PP_0235 Peroxidase, Pseudomonas putida [Q88R98]

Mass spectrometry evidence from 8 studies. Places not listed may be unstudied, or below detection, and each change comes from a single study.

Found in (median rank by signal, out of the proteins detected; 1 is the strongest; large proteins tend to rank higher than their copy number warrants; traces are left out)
cultured cells  no. 350 of 2100 (8 studies, middle half 300 to 610)

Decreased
p-coumarate added to D-alanine and L-malate vs D-alanine and L-malate alone — engineered Pseudomonas putida KT2440 strain grown in M9 minimal medium — 1.6-fold (n=3)
isoprenol vs no isoprenol — Pseudomonas putida KT2440 strain HGL0496 cultured in M9 glucose medium — 1.6-fold (n=3)
isoprenol vs no isoprenol — Pseudomonas putida KT2440 strain HGL0500 cultured in M9 glucose medium — 1.6-fold (n=3)
isoprenol vs no isoprenol — Pseudomonas putida KT2440 strain HGL0638 cultured in M9 glucose medium — 8.4-fold (n=3)
isoprenol vs no isoprenol — Pseudomonas putida KT2440 strain HGL0640 cultured in M9 glucose medium — 4.1-fold (n=3)
CRISPRi PP_0812+PP_2136 vs control strain — Pseudomonas putida KT2440 CRISPRi strains engineered for isoprenol production — 1.5-fold (n=3)